**Bovine corpus luteum beyond day 18 versus days 13–17 of the estrous cycle**

Corpora lutea from slaughtered German Fleckvieh dairy cows were staged by macroscopic inspection. In non-pregnant cows the gland undergoes luteolysis at the end of the cycle, triggered by uterine prostaglandin F2-alpha, losing progesterone output and being cleared by immune cells and tissue remodelling. Whole-tissue extracts from late-cycle glands were compared with those from the preceding days by label-free mass spectrometry.

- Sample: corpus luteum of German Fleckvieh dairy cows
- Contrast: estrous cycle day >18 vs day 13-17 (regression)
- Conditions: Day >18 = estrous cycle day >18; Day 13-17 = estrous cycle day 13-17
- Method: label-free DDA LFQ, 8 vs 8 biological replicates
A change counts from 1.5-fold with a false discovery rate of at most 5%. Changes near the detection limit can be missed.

Of 1602 proteins tested, 98 were higher and 44 lower in “Day >18” than in “Day 13-17”.

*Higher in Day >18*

| symbol | name | fold | replicates agreeing |
| --- | --- | --- | --- |
| COL12A1 | Collagen type XII alpha 1 chain | 23-fold | 8/8 |
| APOE | Apolipoprotein E | 18-fold | 6/7 |
| LCP1 | Lymphocyte cytosolic protein 1 | 16-fold | 7/8 |
| CKB | Creatine kinase B-type | 15-fold | 8/8 |
| COL18A1 | COL18A1 protein | 14-fold | 6/6 |
| S100A4 | Protein S100-A4 | 13-fold | 6/7 |
| POSTN | Periostin | 12-fold | 6/6 |
| TINAGL1 | Tubulointerstitial nephritis antigen like 1 | 12-fold | 7/7 |
| LDHA | L-lactate dehydrogenase A chain | 7.2-fold | 7/7 |
| S100A12 | Protein S100-A12 | 6.6-fold | 7/8 |
| BANF1 | Barrier-to-autointegration factor | 6.1-fold | 7/7 |
| DPT | Dermatopontin | 6-fold | 6/7 |
| GLB1 | Beta-galactosidase | 5.3-fold | 7/8 |
| SPON1 | Spondin-1 | 5.3-fold | 6/6 |
| ASAH1 | Acid ceramidase | 5.2-fold | 8/8 |
| CTSH | Pro-cathepsin H | 5.2-fold | 8/8 |
| COL4A2 | Collagen type IV alpha 2 chain | 5.1-fold | 6/6 |
| ARPC1B | Actin-related protein 2/3 complex subunit 1B | 4.9-fold | 6/7 |
| TPP1 | Tripeptidyl-peptidase 1 | 4.8-fold | 8/8 |
| COL14A1 | Collagen type XIV alpha 1 chain | 4.7-fold | 8/8 |
| FABP5 | Fatty acid-binding protein 5 | 4.7-fold | 8/8 |
| H4C9 | Histone H4 | 4.6-fold | 7/7 |
| ACTN1 | Alpha-actinin-1 | 4.5-fold | 7/8 |
| ARSB | ARSB protein | 4.3-fold | 6/6 |
| MRC2 | Mannose receptor C type 2 | 4.2-fold | 6/6 |
| STOM | STOM protein | 4.2-fold | 6/7 |
| PXDN | Peroxidasin | 4.2-fold | 5/5 |
| PPT1 | Palmitoyl-protein thioesterase 1 | 4.2-fold | 7/7 |
| ENPP1 | Ectonucleotide pyrophosphatase/phosphodiesterase 1 | 4.1-fold | 6/6 |
| DPP7 | DPP7 protein | 4.1-fold | 7/8 |
| H1-3 | Histone H1.3 | 3.9-fold | 7/8 |
| CTSB | Cathepsin B | 3.9-fold | 7/8 |
| COL6A1 | Collagen type VI alpha 1 chain | 3.8-fold | 7/8 |
| DCN | Decorin | 3.8-fold | 6/8 |
| LAMA4 | Laminin subunit alpha 4 | 3.8-fold | 6/8 |
| IFI30 | Gamma-interferon-inducible lysosomal thiol reductase | 3.8-fold | 7/8 |
| PALLD | Palladin, cytoskeletal associated protein | 3.7-fold | 8/8 |
| GRN | Granulin | 3.7-fold | 6/7 |
| CAPG | Macrophage-capping protein | 3.7-fold | 8/8 |
| PLIN2 | Perilipin | 3.5-fold | 7/7 |
| HSPG2 | Heparan sulfate proteoglycan 2 | 3.4-fold | 7/8 |
| CTSA | Lysosomal protective protein | 3.4-fold | 7/8 |
| GM2A | Ganglioside GM2 activator | 3.4-fold | 6/6 |
| DES | Desmin | 3.4-fold | 8/8 |
| CTSC | Dipeptidyl peptidase 1 | 3.4-fold | 8/8 |
| COL1A1 | Collagen alpha-1(I) chain | 3.3-fold | 8/8 |
| TARS1 | Threonine--tRNA ligase 1, cytoplasmic | 3.1-fold | 7/7 |
| LUM | Lumican | 3.1-fold | 7/8 |
| OGN | Mimecan | 3.1-fold | 6/8 |
| STAT1 | Signal transducer and activator of transcription | 3.1-fold | 7/7 |
| LAMC1 | Laminin subunit gamma 1 | 3.1-fold | 8/8 |
| ILK | Scaffold protein ILK | 3.1-fold | 7/7 |
| CORO1B | Coronin | 2.9-fold | 6/6 |
| LMNB2 | Lamin B2 | 2.9-fold | 7/7 |
| COL3A1 | Collagen type III alpha 1 chain | 2.9-fold | 6/6 |
| SLC25A24 | Mitochondrial adenyl nucleotide antiporter SLC25A24 | 2.7-fold | 6/6 |
| LSP1 | Lymphocyte-specific protein 1 | 2.7-fold | 6/7 |
| PDLIM7 | PDZ and LIM domain protein 7 | 2.7-fold | 8/8 |
| LGMN | Legumain | 2.7-fold | 8/8 |
| NID2 | Nidogen 2 | 2.7-fold | 7/8 |
| FN1 | Fibronectin | 2.6-fold | 8/8 |
| NID1 | NID1 protein | 2.6-fold | 7/8 |
| HSPH1 | Heat shock protein 105 kDa | 2.6-fold | 7/7 |
| OAT | Ornithine aminotransferase, mitochondrial | 2.6-fold | 7/8 |
| MYH9 | Myosin-9 | 2.6-fold | 7/8 |
| GALNS | N-acetylgalactosamine-6-sulfatase | 2.5-fold | 7/8 |
| CNDP2 | Cytosolic non-specific dipeptidase | 2.5-fold | 8/8 |
| PSAP | Prosaposin | 2.4-fold | 7/8 |
| CTSD | Cathepsin D | 2.4-fold | 7/8 |
| LOC512486 | GB1/RHD3-type G domain-containing protein | 2.4-fold | 5/5 |
| ANXA3 | Annexin A3 | 2.4-fold | 8/8 |
| GNB2 | Guanine nucleotide-binding protein G(I)/G(S)/G(T) subunit beta-2 | 2.3-fold | 7/7 |
| ANXA5 | Annexin A5 | 2.3-fold | 7/8 |
| ILF3 | Interleukin enhancer binding factor 3 | 2.2-fold | 6/6 |
| WDR1 | WD repeat-containing protein 1 | 2.2-fold | 7/8 |
| CLN5 | Bis(monoacylglycero)phosphate synthase CLN5 | 2.2-fold | 6/6 |
| FLNA | Filamin A | 2.2-fold | 7/8 |
| PDXK | Pyridoxal kinase | 2.1-fold | 7/8 |
| ASRGL1 | Isoaspartyl peptidase/L-asparaginase | 2.1-fold | 7/8 |
| CNN2 | Calponin-2 | 2.1-fold | 8/8 |
| CLU | Clusterin | 2-fold | 6/6 |
| P13753 | BOLA class I histocompatibility antigen, alpha chain BL3-7 | 2-fold | 8/8 |
| MYL12B/MYL9 | Myosin regulatory light chain 12B | 2-fold | 6/8 |
| ACTN4 | Alpha-actinin-4 | 2-fold | 7/8 |
| EFHD2 | EF-hand domain-containing protein D2 | 2-fold | 7/8 |
| DPYSL3 | DPYSL3 protein | 1.9-fold | 7/8 |
| COTL1 | Coactosin-like protein | 1.9-fold | 8/8 |
| LAMB1 | Laminin subunit beta 1 | 1.9-fold | 7/8 |
| TAGLN | Transgelin | 1.9-fold | 7/8 |
| ATP6V0D1 | V-type proton ATPase subunit d 1 | 1.8-fold | 6/6 |
| ARHGDIA | Rho GDP-dissociation inhibitor 1 | 1.8-fold | 8/8 |
| PFN1 | Profilin-1 | 1.8-fold | 7/8 |
| CAP1 | Adenylyl cyclase-associated protein | 1.8-fold | 7/8 |
| LMNB1 | LMNB1 protein | 1.8-fold | 7/8 |
| DPYSL2 | Dihydropyrimidinase-related protein 2 | 1.7-fold | 8/8 |
| ARHGDIB | Rho GDP-dissociation inhibitor 2 | 1.7-fold | 8/8 |
| OSTF1 | Osteoclast-stimulating factor 1 | 1.6-fold | 8/8 |
| HNRNPF | Heterogeneous nuclear ribonucleoprotein F | 1.6-fold | 8/8 |

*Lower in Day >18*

| gene | protein name | fold | replicates agreeing |
| --- | --- | --- | --- |
| HMGCS1 | Hydroxymethylglutaryl-CoA synthase | 6.3-fold | 5/6 |
| FDFT1 | Squalene synthase | 5.3-fold | 7/7 |
| GSTA1 | Glutathione S-transferase | 5-fold | 7/8 |
| LOC515570 | Prealbumin-like fold domain-containing protein | 4.8-fold | 8/8 |
| IDI1 | isopentenyl-diphosphate Delta-isomerase | 4.7-fold | 7/7 |
| KRT8 | Keratin, type II cytoskeletal 8 | 4.3-fold | 7/8 |
| DIAPH1 | Diaphanous related formin 1 | 4.3-fold | 4/4 |
| FASN | Fatty acid synthase | 4.2-fold | 8/8 |
| GSTM3 | Glutathione S-transferase | 4.1-fold | 8/8 |
| SCARB1 | Scavenger receptor class B member 1 | 4.1-fold | 6/6 |
| EPHX2 | Epoxide hydrolase 2 | 3.7-fold | 7/7 |
| RDX | Radixin | 3.5-fold | 7/8 |
| LRPAP1 | LDL receptor related protein associated protein 1 | 3.3-fold | 6/8 |
| APOA1 | Apolipoprotein A-I | 3.2-fold | 8/8 |
| ALDH1A1 | Aldehyde dehydrogenase 1A1 | 3.2-fold | 7/8 |
| DHCR7 | 7-dehydrocholesterol reductase | 3.1-fold | 7/7 |
| APOC3 | Apolipoprotein C-III | 3-fold | 6/6 |
| ACAT2 | Acetyl-CoA acetyltransferase 2 | 2.7-fold | 7/8 |
| IQGAP2 | IQ motif containing GTPase activating protein 2 | 2.7-fold | 5/5 |
| DHCR24 | 24-dehydrocholesterol reductase | 2.7-fold | 7/7 |
| HBB | Hemoglobin subunit beta | 2.5-fold | 8/8 |
| PRKAR1A | cAMP-dependent protein kinase type I-alpha regulatory subunit | 2.4-fold | 7/8 |
| TIMP2 | Metalloproteinase inhibitor 2 | 2.4-fold | 6/6 |
| HSD17B12 | Very-long-chain 3-oxoacyl-CoA reductase | 2.4-fold | 7/8 |
| GSTM1 | Glutathione S-transferase Mu 1 | 2.4-fold | 8/8 |
| CFL2 | Cofilin-2 | 2.4-fold | 7/8 |
| APOA2 | Apolipoprotein A-II | 2.3-fold | 8/8 |
| TBCA | Tubulin-specific chaperone A | 2.2-fold | 7/8 |
| G6PD | Glucose-6-phosphate 1-dehydrogenase | 2.2-fold | 8/8 |
| ALDOC | Fructose-bisphosphate aldolase | 2.2-fold | 7/8 |
| RPL22 | Large ribosomal subunit protein eL22 | 2-fold | 7/7 |
| PSMD4 | 26S proteasome non-ATPase regulatory subunit 4 | 2-fold | 7/8 |
| NIBAN1 | Niban apoptosis regulator 1 | 2-fold | 8/8 |
| UBQLN1 | Ubiquilin 1 | 2-fold | 7/8 |
| GLG1 | Golgi apparatus protein 1 | 1.9-fold | 8/8 |
| ENOPH1 | Enolase-phosphatase E1 | 1.9-fold | 7/8 |
| TIMM8A | Mitochondrial import inner membrane translocase subunit Tim8 A | 1.9-fold | 6/7 |
| CZIB | CXXC motif containing zinc binding protein | 1.9-fold | 7/8 |
| SH3GL1 | Endophilin-A2 | 1.8-fold | 8/8 |
| SNX1 | Sorting nexin-1 | 1.8-fold | 7/7 |
| CD59 | CD59 glycoprotein | 1.8-fold | 5/5 |
| ACP1 | Low molecular weight phosphotyrosine protein phosphatase | 1.7-fold | 7/8 |
| NAPA | NSF attachment protein alpha | 1.7-fold | 7/8 |
| DCTN2 | Dynactin subunit 2 | 1.6-fold | 7/8 |

Enzymes of cholesterol synthesis (HMGCS1, FDFT1, IDI1, DHCR7, DHCR24) and the HDL-cholesterol receptor SCARB1 are lower, consistent with loss of steroid production. Collagens, basement membrane proteins (COL4A2, LAMC1, NID1, PXDN), lysosomal enzymes and leukocyte proteins such as LCP1 and S100A12 are higher, reflecting tissue remodelling and immune cell infiltration. Glands in the later stage are not all equally far into regression.